Serpinb9 (Serpin family B member 9) in Rattus norvegicus

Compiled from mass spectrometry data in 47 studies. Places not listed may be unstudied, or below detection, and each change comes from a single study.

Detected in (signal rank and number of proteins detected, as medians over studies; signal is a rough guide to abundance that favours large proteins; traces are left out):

- intestinal fluid	#150 of 480 (1 study)
- lung	#640 of 7600 (2 studies, 520 to 760)
- bronchoalveolar lavage fluid	#330 of 1100 (1 study)
- glomerulus	#800 of 6200 (1 study)
- neurointermediate lobe of pituitary	#1200 of 7400 (2 studies, 1100 to 1300)
- ovary	#700 of 2400 (1 study)
- thymus	#1100 of 3800 (1 study)
- submandibular gland	#1300 of 4700 (1 study)
- cerebellar white matter	#1400 of 4900 (1 study)
- cardiomyocytes	#1300 of 4000 (3 studies, 1100 to 2500)
- Sertoli cells	#1400 of 4400 (1 study)
- kidney tubules	#2000 of 5900 (1 study)
- frontal cortex	#2100 of 6700 (1 study)
- cochlea	#1200 of 2000 (1 study)
- cardiac fibroblasts	#1400 of 2800 (1 study)
- heart primordium	#2300 of 7200 (1 study)
- left atrium	#2100 of 5600 (1 study)
- cardiomyocyte-neuron co-culture	#1400 of 2500 (1 study)
- right atrium	#2100 of 5700 (1 study)
- trigeminal ganglion	#2000 of 4800 (1 study)
- liver	#1700 of 3700 (5 studies, 1000 to 3000)
- spinal cord	#2300 of 6700 (2 studies, 1800 to 2900)
- INS-1E cells	#2900 of 10000 (1 study)
- right ventricle	#2100 of 5300 (1 study)
- kidney	#2200 of 5100 (1 study)
- cerebellum molecular layer	#2300 of 5100 (1 study)
- medial amygdala	#2300 of 4500 (1 study)
- left ventricle	#2500 of 5400 (1 study)
- skeletal muscle	#2100 of 3400 (1 study)
- astrocytes	#2200 of 3700 (1 study)
- testis	#2700 of 5600 (1 study)
- NR8383 cells	#3000 of 6000 (1 study)
- atrial cardiomyocytes	#2600 of 4400 (1 study)
- PC12 cells	#2500 of 3900 (1 study)
- heart	#3000 of 4600 (3 studies, 2500 to 3100)
- hippocampus	#3800 of 6800 (4 studies, 2300 to 4300)
- primitive heart tube	#3900 of 7100 (1 study)
- cultured neuronal cells	#4200 of 6300 (1 study)
- bone marrow mesenchymal stromal cells	#5100 of 7300 (1 study)

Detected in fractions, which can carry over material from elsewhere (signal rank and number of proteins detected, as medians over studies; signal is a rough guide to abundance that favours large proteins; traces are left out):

- INS-1E cells, cytoplasm	#1300 of 6800 (1 study)

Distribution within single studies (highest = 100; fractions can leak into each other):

- lung 100, kidney 17, skeletal muscle 15, testis 13
- fractions of INS-1E cells: cytoplasm 100, whole 28

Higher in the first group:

- angiotumoroid (tumor cells plus microvascular fragments) vs tumor cell spheroid — angiotumoroids of primary rat breast tumor cells co-cultured with adipose-derived microvascular fragments in low-attachment culture vs spheroids of primary rat breast tumor cells grown in low-attachment culture — 1.6x (n=4)
- 7-day myotubes vs undifferentiated myoblasts — membrane-enriched fraction of rat L6 myoblast cell line differentiated into myotubes — 1.6x (n=3)
- Tbx18 transduction vs GFP transduction — neonatal rat ventricular myocytes in culture — 2.4x (n=5)
- iE-DAP (24 h) vs untreated — rat alveolar macrophage NR8383 cells — 1.6x (n=4)

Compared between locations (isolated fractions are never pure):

- C6 glioma cells vs astrocytes — Rattus norvegicus — quantified only in Astrocytes alone (n=11)
- cytoplasm vs total lysate — Rattus norvegicus INS-1E cells — 2.4x higher (n=3)
- tubules vs glomeruli, after ex vivo perifusion — Rattus norvegicus — 5.3x lower (n=3)
- lung vs kidney — Rattus norvegicus — 5.6x higher (n=4)